## Proteome of human B-cell acute lymphoblastic leukemia cells (PDX model 1) recovered from mouse bone marrow after isotype control antibody [1-455 of 1821]

Leukemic cells from a patient with B-cell acute lymphoblastic leukemia were grown as a patient-derived xenograft in immunodeficient NSG mice. The mice received a non-binding isotype control antibody, the control for an agonist antibody against CD40, a TNF-receptor family member that activates B cells. At day 35, human leukemic cells were recovered from the bone marrow with magnetic beads against human CD45. The search allowed both human and mouse proteins, and only proteins assigned to human are listed.

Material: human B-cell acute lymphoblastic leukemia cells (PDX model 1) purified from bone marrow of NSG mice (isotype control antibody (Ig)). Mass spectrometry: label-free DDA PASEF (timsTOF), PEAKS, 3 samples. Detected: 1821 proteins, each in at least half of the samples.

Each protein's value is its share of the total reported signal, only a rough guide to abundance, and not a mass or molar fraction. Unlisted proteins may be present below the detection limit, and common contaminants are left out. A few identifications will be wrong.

rank,symbol,description,abundance (%)
1,GAPDH,Glyceraldehyde-3-phosphate dehydrogenase,2.4
2,HNRNPA1,Heterogeneous nuclear ribonucleoprotein A1,2
3,HNRNPK,Heterogeneous nuclear ribonucleoprotein K,1.6
4,ENO1,Alpha-enolase,1.6
5,NCL,Nucleolin,1.4
6,PFN1,Profilin-1,1.1
7,PKM,Pyruvate kinase PKM,0.99
8,RPS19,Small ribosomal subunit protein eS19,0.93
9,NONO,Non-POU domain-containing octamer-binding protein,0.93
10,MDH2,"Malate dehydrogenase, mitochondrial",0.91
11,CCT3,T-complex protein 1 subunit gamma,0.88
12,MZB1,Marginal zone B- and B1-cell-specific protein,0.86
13,RACK1,Small ribosomal subunit protein RACK1,0.85
14,YWHAE,14-3-3 protein epsilon,0.84
15,PRDX1,Peroxiredoxin-1,0.81
16,PPIA,Peptidyl-prolyl cis-trans isomerase A,0.81
17,PRKDC,DNA-dependent protein kinase catalytic subunit,0.75
18,HSPD1,"60 kDa heat shock protein, mitochondrial",0.74
19,FABP5,Fatty acid-binding protein 5,0.74
20,RPL7A,Large ribosomal subunit protein eL8,0.74
21,ALDOA,Fructose-bisphosphate aldolase A,0.7
22,TKT,Transketolase,0.68
23,HNRNPA3,Heterogeneous nuclear ribonucleoprotein A3,0.67
24,ARHGDIB,Rho GDP-dissociation inhibitor 2,0.64
25,HMGB2,High mobility group protein B2,0.62
26,HSPE1,"10 kDa heat shock protein, mitochondrial",0.57
27,GSTP1,Glutathione S-transferase P,0.57
28,LDHA,L-lactate dehydrogenase A chain,0.55
29,MIF,Macrophage migration inhibitory factor,0.55
30,XRCC6,X-ray repair cross-complementing protein 6,0.55
31,PCBP1,Poly(rC)-binding protein 1,0.51
32,RPS12,Small ribosomal subunit protein eS12,0.46
33,TRIM28,Transcription intermediary factor 1-beta,0.45
34,PPA1,Inorganic pyrophosphatase,0.45
35,GPI,Glucose-6-phosphate isomerase,0.44
36,RPS18,Small ribosomal subunit protein uS13,0.44
37,NAP1L1,Nucleosome assembly protein 1-like 1,0.43
38,PEBP1,Phosphatidylethanolamine-binding protein 1,0.42
39,SOD1,Superoxide dismutase [Cu-Zn],0.41
40,CCT7,T-complex protein 1 subunit eta,0.41
41,MCM2,DNA replication licensing factor MCM2,0.4
42,SET,Protein SET,0.4
43,STIP1,Stress-induced-phosphoprotein 1,0.4
44,HNRNPU,Heterogeneous nuclear ribonucleoprotein U,0.4
45,CORO1A,Coronin-1A,0.39
46,TPI1,Triosephosphate isomerase,0.39
47,FASN,Fatty acid synthase,0.38
48,LRPPRC,"Leucine-rich PPR motif-containing protein, mitochondrial",0.38
49,ERH,Enhancer of rudimentary homolog,0.38
50,HNRNPM,Heterogeneous nuclear ribonucleoprotein M,0.38
51,PGK1,Phosphoglycerate kinase 1,0.37
52,HNRNPH1,Heterogeneous nuclear ribonucleoprotein H,0.36
53,EIF3A,Eukaryotic translation initiation factor 3 subunit A,0.36
54,CCT5,T-complex protein 1 subunit epsilon,0.35
55,MYH9,Myosin-9,0.35
56,ANP32A,Acidic leucine-rich nuclear phosphoprotein 32 family member A,0.34
57,EZR,Ezrin,0.34
58,SRSF3,Serine/arginine-rich splicing factor 3,0.34
59,TMSB10,Thymosin beta-10,0.34
60,PRDX2,Peroxiredoxin-2,0.33
61,ILF3,Interleukin enhancer-binding factor 3,0.33
62,GDI2,Rab GDP dissociation inhibitor beta,0.33
63,RPS16,Small ribosomal subunit protein uS9,0.33
64,ATIC,Bifunctional purine biosynthesis protein ATIC,0.33
65,SF3B3,Splicing factor 3B subunit 3,0.32
66,HNRNPR,Heterogeneous nuclear ribonucleoprotein R,0.31
67,MTHFD1,"C-1-tetrahydrofolate synthase, cytoplasmic",0.3
68,SNRPD3,Small nuclear ribonucleoprotein Sm D3,0.3
69,TBCA,Tubulin-specific chaperone A,0.29
70,RPS25,Small ribosomal subunit protein eS25,0.29
71,CBX3,Chromobox protein homolog 3,0.29
72,PAICS,Bifunctional phosphoribosylaminoimidazole carboxylase/phosphoribosylaminoimidazole succinocarboxamide synthetase,0.29
73,GANAB,Neutral alpha-glucosidase AB,0.28
74,YWHAG,14-3-3 protein gamma,0.28
75,SNRNP200,U5 small nuclear ribonucleoprotein 200 kDa helicase,0.27
76,RPL22,Large ribosomal subunit protein eL22,0.27
77,CCT8,T-complex protein 1 subunit theta,0.27
78,PFAS,Phosphoribosylformylglycinamidine synthase,0.26
79,RPS9,Small ribosomal subunit protein uS4,0.26
80,KPNB1,Importin subunit beta-1,0.26
81,RPLP0P6,Putative ribosomal protein uL10-like,0.25
82,RPL18,Large ribosomal subunit protein eL18,0.25
83,RPS13,Small ribosomal subunit protein uS15,0.25
84,PDIA3,Protein disulfide-isomerase A3,0.24
85,RCC2,Protein RCC2,0.24
86,RPS14,Small ribosomal subunit protein uS11,0.24
87,H1-10,Histone H1.10,0.24
88,DHX9,ATP-dependent RNA helicase A,0.24
89,FKBP1A,Peptidyl-prolyl cis-trans isomerase FKBP1A,0.23
90,H1-2,Histone H1.2,0.23
91,SF3B2,Splicing factor 3B subunit 2,0.23
92,HNRNPDL,Heterogeneous nuclear ribonucleoprotein D-like,0.23
93,PRPF8,Pre-mRNA-processing-splicing factor 8,0.23
94,RPL37A,Large ribosomal subunit protein eL43,0.23
95,MYL6,Myosin light polypeptide 6,0.23
96,RPS21,Small ribosomal subunit protein eS21,0.22
97,EPRS1,Bifunctional glutamate/proline--tRNA ligase,0.22
98,LBR,Delta(14)-sterol reductase LBR,0.22
99,H1-3,Histone H1.3,0.22
100,PLCG2,"1-phosphatidylinositol 4,5-bisphosphate phosphodiesterase gamma-2",0.22
101,LDHB,L-lactate dehydrogenase B chain,0.22
102,RPL24,Large ribosomal subunit protein eL24,0.21
103,ATP5F1B,"ATP synthase F(1) complex subunit beta, mitochondrial",0.21
104,RAB11A,Ras-related protein Rab-11A,0.21
105,RPL6,Large ribosomal subunit protein eL6,0.21
106,RCSD1,CapZ-interacting protein,0.21
107,SGTA,Small glutamine-rich tetratricopeptide repeat-containing protein alpha,0.21
108,DAZAP1,DAZ-associated protein 1,0.21
109,STMN1,Stathmin,0.21
110,EIF3I,Eukaryotic translation initiation factor 3 subunit I,0.2
111,SRSF7,Serine/arginine-rich splicing factor 7,0.2
112,FUS,RNA-binding protein FUS,0.2
113,PHB2,Prohibitin-2,0.2
114,PCNA,Proliferating cell nuclear antigen,0.2
115,H1-5,Histone H1.5,0.2
116,SPTAN1,"Spectrin alpha chain, non-erythrocytic 1",0.19
117,RPL34,Large ribosomal subunit protein eL34,0.19
118,RPL31,Large ribosomal subunit protein eL31,0.19
119,CANX,Calnexin,0.19
120,DHX15,ATP-dependent RNA helicase DHX15,0.19
121,SSB,Lupus La protein,0.19
122,PTBP1,Polypyrimidine tract-binding protein 1,0.19
123,PRDX6,Peroxiredoxin-6,0.19
124,GART,Trifunctional purine biosynthetic protein adenosine-3,0.19
125,LMNB1,Lamin-B1,0.19
126,HADHA,"Trifunctional enzyme subunit alpha, mitochondrial",0.18
127,ANP32E,Acidic leucine-rich nuclear phosphoprotein 32 family member E,0.18
128,RPL21,Large ribosomal subunit protein eL21,0.18
129,TAGLN2,Transgelin-2,0.17
130,RBM3,RNA-binding protein 3,0.17
131,CCT2,T-complex protein 1 subunit beta,0.17
132,RPL3,Large ribosomal subunit protein uL3,0.17
133,RPS28,Small ribosomal subunit protein eS28,0.17
134,H4C1,Histone H4,0.17
135,DUT,"Deoxyuridine 5'-triphosphate nucleotidohydrolase, mitochondrial",0.17
136,EIF3CL,Eukaryotic translation initiation factor 3 subunit C-like protein,0.17
137,FH,"Fumarate hydratase, mitochondrial",0.17
138,RPL7,Large ribosomal subunit protein uL30,0.17
139,G3BP1,Ras GTPase-activating protein-binding protein 1,0.17
140,MCM7,DNA replication licensing factor MCM7,0.17
141,SRP14,Signal recognition particle 14 kDa protein,0.17
142,RPL14,Large ribosomal subunit protein eL14,0.17
143,SUPT16H,FACT complex subunit SPT16,0.16
144,NUMA1,Nuclear mitotic apparatus protein 1,0.16
145,HINT1,Adenosine 5'-monophosphoramidase HINT1,0.16
146,AARS1,"Alanine--tRNA ligase, cytoplasmic",0.16
147,IARS1,"Isoleucine--tRNA ligase, cytoplasmic",0.16
148,RPLP2,Large ribosomal subunit protein P2,0.16
149,SHMT2,"Serine hydroxymethyltransferase, mitochondrial",0.16
150,RPL32,Large ribosomal subunit protein eL32,0.16
151,CCAR2,Cell cycle and apoptosis regulator protein 2,0.16
152,CACYBP,Calcyclin-binding protein,0.16
153,PDCD4,Programmed cell death protein 4,0.15
154,EEF1D,Elongation factor 1-delta,0.15
155,PSMA5,Proteasome subunit alpha type-5,0.15
156,HNRNPAB,Heterogeneous nuclear ribonucleoprotein A/B,0.15
157,HNRNPH3,Heterogeneous nuclear ribonucleoprotein H3,0.15
158,FKBP4,Peptidyl-prolyl cis-trans isomerase FKBP4,0.15
159,CS,"Citrate synthase, mitochondrial",0.15
160,EHD1,EH domain-containing protein 1,0.15
161,PPP2R1A,Serine/threonine-protein phosphatase 2A 65 kDa regulatory subunit A alpha isoform,0.15
162,PGAM2,Phosphoglycerate mutase 2,0.15
163,SND1,Staphylococcal nuclease domain-containing protein 1,0.15
164,SPTBN1,"Spectrin beta chain, non-erythrocytic 1",0.15
165,DDX1,ATP-dependent RNA helicase DDX1,0.14
166,SRP9,Signal recognition particle 9 kDa protein,0.14
167,RPS15,Small ribosomal subunit protein uS19,0.14
168,YWHAZ,14-3-3 protein zeta/delta,0.14
169,EIF3D,Eukaryotic translation initiation factor 3 subunit D,0.14
170,PRKCSH,Glucosidase 2 subunit beta,0.14
171,UPF1,Regulator of nonsense transcripts 1,0.14
172,YARS1,"Tyrosine--tRNA ligase, cytoplasmic",0.14
173,RPL4,Large ribosomal subunit protein uL4,0.14
174,RPS23,Small ribosomal subunit protein uS12,0.14
175,PTPRC,Receptor-type tyrosine-protein phosphatase C,0.13
176,PSMA3,Proteasome subunit alpha type-3,0.13
177,RTCB,RNA-splicing ligase RtcB homolog,0.13
178,RPL29,Large ribosomal subunit protein eL29,0.13
179,EEF2,Elongation factor 2,0.13
180,WDR1,WD repeat-containing protein 1,0.13
181,RALY,RNA-binding protein Raly,0.13
182,SNRPN,Small nuclear ribonucleoprotein-associated protein N,0.13
183,PDLIM1,PDZ and LIM domain protein 1,0.13
184,RPLP1,Large ribosomal subunit protein P1,0.13
185,RAB7A,Ras-related protein Rab-7a,0.12
186,UBA2,SUMO-activating enzyme subunit 2,0.12
187,SF3A3,Splicing factor 3A subunit 3,0.12
188,U2AF2,Splicing factor U2AF 65 kDa subunit,0.12
189,TPD52,Tumor protein D52,0.12
190,RPL35A,Large ribosomal subunit protein eL33,0.12
191,CNDP2,Cytosolic non-specific dipeptidase,0.12
192,RPL13,Large ribosomal subunit protein eL13,0.12
193,MCM5,DNA replication licensing factor MCM5,0.12
194,CCT6A,T-complex protein 1 subunit zeta,0.12
195,HSP90B1,Endoplasmin,0.12
196,PSMB1,Proteasome subunit beta type-1,0.12
197,TAF15,TATA-binding protein-associated factor 2N,0.12
198,ATP5PD,"ATP synthase peripheral stalk subunit d, mitochondrial",0.12
199,EIF3L,Eukaryotic translation initiation factor 3 subunit L,0.12
200,HLA-DRA,"HLA class II histocompatibility antigen, DR alpha chain",0.12
201,AHCY,Adenosylhomocysteinase,0.12
202,SARNP,SAP domain-containing ribonucleoprotein,0.12
203,GOT2,"Aspartate aminotransferase, mitochondrial",0.11
204,TUFM,"Elongation factor Tu, mitochondrial",0.11
205,CD9,CD9 antigen,0.11
206,ACADM,"Medium-chain specific acyl-CoA dehydrogenase, mitochondrial",0.11
207,CSNK2A3,Casein kinase II subunit alpha 3,0.11
208,COX6B1,Cytochrome c oxidase subunit 6B1,0.11
209,HSPA9,"Stress-70 protein, mitochondrial",0.11
210,RPL28,Large ribosomal subunit protein eL28,0.11
211,PSMC6,26S proteasome regulatory subunit 10B,0.11
212,SEPTIN6,Septin-6,0.11
213,HSP90AB2P,Putative heat shock protein HSP 90-beta 2,0.11
214,VARS1,Valine--tRNA ligase,0.11
215,SF1,Splicing factor 1,0.11
216,BTF3,Transcription factor BTF3,0.11
217,DNMT1,DNA (cytosine-5)-methyltransferase 1,0.11
218,NUDC,Nuclear migration protein nudC,0.11
219,SSRP1,FACT complex subunit SSRP1,0.11
220,PRDX3,"Thioredoxin-dependent peroxide reductase, mitochondrial",0.11
221,ATP5F1C,"ATP synthase F(1) complex subunit gamma, mitochondrial",0.11
222,GARS1,Glycine--tRNA ligase,0.11
223,MAPRE1,Microtubule-associated protein RP/EB family member 1,0.1
224,FARSB,Phenylalanine--tRNA ligase beta subunit,0.1
225,KARS1,Lysine--tRNA ligase,0.1
226,CIRBP,Cold-inducible RNA-binding protein,0.1
227,PNP,Purine nucleoside phosphorylase,0.1
228,RPS24,Small ribosomal subunit protein eS24,0.1
229,HNRNPL,Heterogeneous nuclear ribonucleoprotein L,0.1
230,OTUB1,Ubiquitin thioesterase OTUB1,0.1
231,RPS27A,Ubiquitin-ribosomal protein eS31 fusion protein,0.1
232,DARS1,"Aspartate--tRNA ligase, cytoplasmic",0.1
233,TOMM34,Mitochondrial import receptor subunit TOM34,0.1
234,PSMD11,26S proteasome non-ATPase regulatory subunit 11,0.1
235,C1QBP,"Complement component 1 Q subcomponent-binding protein, mitochondrial",0.1
236,RPS10P5,Putative ribosomal protein eS10-like,0.099
237,CD74,HLA class II histocompatibility antigen gamma chain,0.099
238,PTGES3,Prostaglandin E synthase 3,0.099
239,MCM3,DNA replication licensing factor MCM3,0.099
240,PSMC4,26S proteasome regulatory subunit 6B,0.099
241,ABCE1,ATP-binding cassette sub-family E member 1,0.098
242,EIF3E,Eukaryotic translation initiation factor 3 subunit E,0.098
243,ACAT1,"Acetyl-CoA acetyltransferase, mitochondrial",0.098
244,VDAC1,Non-selective voltage-gated ion channel VDAC1,0.098
245,EWSR1,RNA-binding protein EWS,0.098
246,SMU1,WD40 repeat-containing protein SMU1,0.096
247,TCP1,T-complex protein 1 subunit alpha,0.096
248,EEF1G,Elongation factor 1-gamma,0.095
249,RPL5,Large ribosomal subunit protein uL18,0.094
250,STRAP,Serine-threonine kinase receptor-associated protein,0.094
251,ERP29,Endoplasmic reticulum resident protein 29,0.093
252,BCLAF1,Bcl-2-associated transcription factor 1,0.093
253,HMGB3,High mobility group protein B3,0.092
254,HNRNPA0,Heterogeneous nuclear ribonucleoprotein A0,0.092
255,USP7,Ubiquitin carboxyl-terminal hydrolase 7,0.092
256,COPA,Coatomer subunit alpha,0.092
257,IMPDH2,Inosine-5'-monophosphate dehydrogenase 2,0.091
258,SEPTIN9,Septin-9,0.09
259,DBNL,Drebrin-like protein,0.089
260,TPP2,Tripeptidyl-peptidase 2,0.089
261,TALDO1,Transaldolase,0.089
262,MCM6,DNA replication licensing factor MCM6,0.088
263,XPO1,Exportin-1,0.088
264,SLIRP,"SRA stem-loop-interacting RNA-binding protein, mitochondrial",0.088
265,RPL27A,Large ribosomal subunit protein uL15,0.088
266,PSMD2,26S proteasome non-ATPase regulatory subunit 2,0.088
267,EIF3F,Eukaryotic translation initiation factor 3 subunit F,0.087
268,SNRPD1,Small nuclear ribonucleoprotein Sm D1,0.087
269,SLC25A3,Solute carrier family 25 member 3,0.085
270,DEK,Protein DEK,0.085
271,SLC25A6,ADP/ATP translocase 3,0.083
272,GMFG,Glia maturation factor gamma,0.083
273,LARS1,"Leucine--tRNA ligase, cytoplasmic",0.083
274,CD38,ADP-ribosyl cyclase/cyclic ADP-ribose hydrolase 1,0.083
275,MSH6,DNA mismatch repair protein Msh6,0.082
276,PSMC2,26S proteasome regulatory subunit 7,0.082
277,PRPF6,Pre-mRNA-processing factor 6,0.081
278,AKAP12,A-kinase anchor protein 12,0.081
279,TRAP1,"Heat shock protein 75 kDa, mitochondrial",0.081
280,SNRPF,Small nuclear ribonucleoprotein F,0.08
281,TTLL12,Tubulin--tyrosine ligase-like protein 12,0.08
282,ECH1,"Delta(3,5)-Delta(2,4)-dienoyl-CoA isomerase, mitochondrial",0.079
283,RPL13AP3,Putative ribosomal protein uL13-like,0.079
284,RBM39,RNA-binding protein 39,0.079
285,LSP1,Lymphocyte-specific protein 1,0.078
286,REXO2,"Oligoribonuclease, mitochondrial",0.078
287,ATP6V1A,V-type proton ATPase catalytic subunit A,0.077
288,EEF1A1,Elongation factor 1-alpha 1,0.076
289,PSPC1,Paraspeckle component 1,0.076
290,MCM4,DNA replication licensing factor MCM4,0.075
291,APBB1IP,Amyloid beta A4 precursor protein-binding family B member 1-interacting protein,0.075
292,TMPO,"Lamina-associated polypeptide 2, isoform alpha",0.075
293,SFPQ,"Splicing factor, proline- and glutamine-rich",0.075
294,ACAA2,"3-ketoacyl-CoA thiolase, mitochondrial",0.075
295,ANP32B,Acidic leucine-rich nuclear phosphoprotein 32 family member B,0.075
296,CAD,Multifunctional protein CAD,0.075
297,PLIN3,Perilipin-3,0.074
298,SDHA,"Succinate dehydrogenase [ubiquinone] flavoprotein subunit, mitochondrial",0.074
299,MDH1,"Malate dehydrogenase, cytoplasmic",0.074
300,SARS1,"Serine--tRNA ligase, cytoplasmic",0.074
301,QARS1,Glutamine--tRNA ligase,0.074
302,XRN2,5'-3' exoribonuclease 2,0.074
303,AHSA1,Activator of 90 kDa heat shock protein ATPase homolog 1,0.073
304,COX4I1,"Cytochrome c oxidase subunit 4 isoform 1, mitochondrial",0.073
305,NME1,Nucleoside diphosphate kinase A,0.073
306,NUDT5,ADP-sugar pyrophosphatase,0.073
307,FAU,Ubiquitin-like FUBI-ribosomal protein eS30 fusion protein,0.072
308,IMMT,MICOS complex subunit MIC60,0.072
309,HSPA4,Heat shock 70 kDa protein 4,0.072
310,CALR,Calreticulin,0.072
311,KHDRBS1,"KH domain-containing, RNA-binding, signal transduction-associated protein 1",0.072
312,PSMC3,26S proteasome regulatory subunit 6A,0.071
313,COX5B,"Cytochrome c oxidase subunit 5B, mitochondrial",0.071
314,YWHAB,14-3-3 protein beta/alpha,0.071
315,FERMT3,Fermitin family homolog 3,0.071
316,HCLS1,Hematopoietic lineage cell-specific protein,0.071
317,SEC22B,Vesicle-trafficking protein SEC22b,0.071
318,GMPS,GMP synthase [glutamine-hydrolyzing],0.071
319,HNRNPD,Heterogeneous nuclear ribonucleoprotein D0,0.071
320,UQCRC1,"Cytochrome b-c1 complex subunit 1, mitochondrial",0.07
321,PSMC1,26S proteasome regulatory subunit 4,0.07
322,FARSA,Phenylalanine--tRNA ligase alpha subunit,0.07
323,ADSS2,Adenylosuccinate synthetase isozyme 2,0.07
324,LMNB2,Lamin-B2,0.069
325,PRPF19,Pre-mRNA-processing factor 19,0.068
326,PDIA4,Protein disulfide-isomerase A4,0.068
327,DLD,"Dihydrolipoyl dehydrogenase, mitochondrial",0.068
328,MSH2,DNA mismatch repair protein Msh2,0.068
329,NME2,Nucleoside diphosphate kinase B,0.068
330,CLIC1,Chloride intracellular channel protein 1,0.068
331,SYK,Tyrosine-protein kinase SYK,0.067
332,PFKL,"ATP-dependent 6-phosphofructokinase, liver type",0.067
333,TFAM,"Transcription factor A, mitochondrial",0.067
334,HNRNPUL2,Heterogeneous nuclear ribonucleoprotein U-like protein 2,0.067
335,PLCG1,"1-phosphatidylinositol 4,5-bisphosphate phosphodiesterase gamma-1",0.066
336,PTMA,Prothymosin alpha,0.066
337,ATP5PO,"ATP synthase peripheral stalk subunit OSCP, mitochondrial",0.066
338,UCHL1,Ubiquitin carboxyl-terminal hydrolase isozyme L1,0.066
339,PPP1CA,Serine/threonine-protein phosphatase PP1-alpha catalytic subunit,0.065
340,KHSRP,Far upstream element-binding protein 2,0.065
341,TPR,Nucleoprotein TPR,0.065
342,GLS,"Glutaminase kidney isoform, mitochondrial",0.065
343,HSPH1,Heat shock protein 105 kDa,0.065
344,SMC1A,Structural maintenance of chromosomes protein 1A,0.065
345,TCL1A,T-cell leukemia/lymphoma protein 1A,0.065
346,ESYT1,Extended synaptotagmin-1,0.065
347,PDCD6IP,Programmed cell death 6-interacting protein,0.064
348,CCT4,T-complex protein 1 subunit delta,0.063
349,PARK7,Parkinson disease protein 7,0.063
350,NSFL1C,NSFL1 cofactor p47,0.063
351,ELOC,Elongin-C,0.063
352,PTPN1,Tyrosine-protein phosphatase non-receptor type 1,0.063
353,PGLS,6-phosphogluconolactonase,0.062
354,COX5A,"Cytochrome c oxidase subunit 5A, mitochondrial",0.062
355,SMC4,Structural maintenance of chromosomes protein 4,0.061
356,PTPRCAP,Protein tyrosine phosphatase receptor type C-associated protein,0.061
357,RPS26P11,Putative ribosomal protein eS26-like,0.061
358,HSD17B10,3-hydroxyacyl-CoA dehydrogenase type-2,0.061
359,RPN1,Dolichyl-diphosphooligosaccharide--protein glycosyltransferase subunit 1,0.061
360,BSG,Basigin,0.061
361,SRSF9,Serine/arginine-rich splicing factor 9,0.061
362,MAP2K3,Dual specificity mitogen-activated protein kinase kinase 3,0.061
363,IQGAP1,Ras GTPase-activating-like protein IQGAP1,0.061
364,LTA4H,Leukotriene A-4 hydrolase,0.061
365,PSMD1,26S proteasome non-ATPase regulatory subunit 1,0.061
366,SLC3A2,Amino acid transporter heavy chain SLC3A2,0.06
367,EIF4A3,Eukaryotic initiation factor 4A-III,0.06
368,NUTF2,Nuclear transport factor 2,0.06
369,FDPS,Farnesyl pyrophosphate synthase,0.06
370,PPAT,Amidophosphoribosyltransferase,0.059
371,DDX21,Nucleolar RNA helicase 2,0.059
372,PDIA6,Protein disulfide-isomerase A6,0.059
373,BAZ1B,Tyrosine-protein kinase BAZ1B,0.059
374,CSDE1,Cold shock domain-containing protein E1,0.059
375,OXCT1,"Succinyl-CoA:3-ketoacid coenzyme A transferase 1, mitochondrial",0.058
376,TXNDC17,Thioredoxin domain-containing protein 17,0.058
377,LIMD2,LIM domain-containing protein 2,0.058
378,MARCKSL1,MARCKS-related protein,0.058
379,ACIN1,Apoptotic chromatin condensation inducer in the nucleus,0.058
380,LAP3,Cytosol aminopeptidase,0.058
381,APRT,Adenine phosphoribosyltransferase,0.057
382,ACP1,Low molecular weight phosphotyrosine protein phosphatase,0.057
383,TLN1,Talin-1,0.056
384,PSMA4,Proteasome subunit alpha type-4,0.056
385,AK2,"Adenylate kinase 2, mitochondrial",0.056
386,BOLA2,BolA-like protein 2,0.056
387,ADAR,Double-stranded RNA-specific adenosine deaminase,0.055
388,ARPC4,Actin-related protein 2/3 complex subunit 4,0.055
389,NPM1,Nucleophosmin,0.055
390,NUP160,Nuclear pore complex protein Nup160,0.055
391,SNRPC,U1 small nuclear ribonucleoprotein C,0.055
392,MAT2B,Methionine adenosyltransferase 2 subunit beta,0.055
393,GLO1,Lactoylglutathione lyase,0.055
394,ACOT7,Cytosolic acyl coenzyme A thioester hydrolase,0.054
395,TUBA1C,Tubulin alpha-1C chain,0.054
396,TXNDC5,Thioredoxin domain-containing protein 5,0.054
397,PGD,"6-phosphogluconate dehydrogenase, decarboxylating",0.054
398,HADHB,"Trifunctional enzyme subunit beta, mitochondrial",0.053
399,EIF5B,Eukaryotic translation initiation factor 5B,0.053
400,HADH,"Hydroxyacyl-coenzyme A dehydrogenase, mitochondrial",0.053
401,ME2,"NAD-dependent malic enzyme, mitochondrial",0.053
402,RAD50,DNA repair protein RAD50,0.053
403,FEN1,Flap endonuclease 1,0.052
404,RAE1,mRNA export factor RAE1,0.052
405,ARPC2,Actin-related protein 2/3 complex subunit 2,0.052
406,HSP90AA5P,Putative heat shock protein HSP 90-alpha A5,0.052
407,TRA2A,Transformer-2 protein homolog alpha,0.051
408,PSME1,Proteasome activator complex subunit 1,0.051
409,SUCLG2,"Succinate--CoA ligase [GDP-forming] subunit beta, mitochondrial",0.051
410,ELAVL1,ELAV-like protein 1,0.051
411,RUVBL2,RuvB-like 2,0.051
412,NUP210,Nuclear pore membrane glycoprotein 210,0.051
413,CAPZA1,F-actin-capping protein subunit alpha-1,0.051
414,PDCD5,Programmed cell death protein 5,0.051
415,COX6C,Cytochrome c oxidase subunit 6C,0.05
416,PRPF31,U4/U6 small nuclear ribonucleoprotein Prp31,0.05
417,USO1,General vesicular transport factor p115,0.05
418,UQCRC2,"Cytochrome b-c1 complex subunit 2, mitochondrial",0.05
419,ACO2,"Aconitate hydratase, mitochondrial",0.05
420,APEX1,DNA repair nuclease/redox regulator APEX1,0.05
421,RPL10,Large ribosomal subunit protein uL16,0.049
422,PPIB,Peptidyl-prolyl cis-trans isomerase B,0.049
423,SRRM2,Serine/arginine repetitive matrix protein 2,0.049
424,EIF3K,Eukaryotic translation initiation factor 3 subunit K,0.049
425,IDH2,"Isocitrate dehydrogenase [NADP], mitochondrial",0.049
426,DDB1,DNA damage-binding protein 1,0.049
427,EDF1,Endothelial differentiation-related factor 1,0.049
428,SNRPA,U1 small nuclear ribonucleoprotein A,0.048
429,MAPK1,Mitogen-activated protein kinase 1,0.048
430,TXN,Thioredoxin,0.048
431,HSPA1A,Heat shock 70 kDa protein 1A,0.048
432,PAFAH1B1,Platelet-activating factor acetylhydrolase IB subunit beta,0.048
433,PAK2,Serine/threonine-protein kinase PAK 2,0.048
434,PFDN1,Prefoldin subunit 1,0.048
435,MTREX,Exosome RNA helicase MTR4,0.047
436,ANXA11,Annexin A11,0.047
437,COPB2,Coatomer subunit beta',0.047
438,KRT87P,Putative keratin-87 protein,0.047
439,CPSF7,Cleavage and polyadenylation specificity factor subunit 7,0.047
440,MTPN,Myotrophin,0.047
441,CYB5B,Cytochrome b5 type B,0.046
442,AKR7A2,Aflatoxin B1 aldehyde reductase member 2,0.046
443,PABPC4,Polyadenylate-binding protein 4,0.046
444,PFDN6,Prefoldin subunit 6,0.046
445,NHERF1,Na(+)/H(+) exchange regulatory cofactor NHE-RF1,0.046
446,WDR77,Methylosome protein WDR77,0.046
447,ARHGDIA,Rho GDP-dissociation inhibitor 1,0.045
448,GRHPR,Glyoxylate reductase/hydroxypyruvate reductase,0.045
449,SAE1,SUMO-activating enzyme subunit 1,0.045
450,PNN,Pinin,0.045
451,RPS3,Small ribosomal subunit protein uS3,0.045
452,PSME2,Proteasome activator complex subunit 2,0.045
453,DIS3,Exosome complex exonuclease RRP44,0.044
454,UBE2NL,Putative ubiquitin-conjugating enzyme E2 N-like,0.044
455,CDC5L,Cell division cycle 5-like protein,0.044

Glycolytic enzymes (GAPDH, ENO1, PKM, ALDOA, LDHA), hnRNPs and chaperonins are among the most abundant, as expected for proliferating blasts. Lymphoid proteins such as MZB1, ARHGDIB and CORO1A rank high, and the replication licensing factor MCM2 is prominent. Proteins whose sequences are identical in mouse and human may be missing or mis-assigned, so residual mouse cells cannot be fully excluded. The three replicates are separate mice engrafted with cells from one patient, not three patients.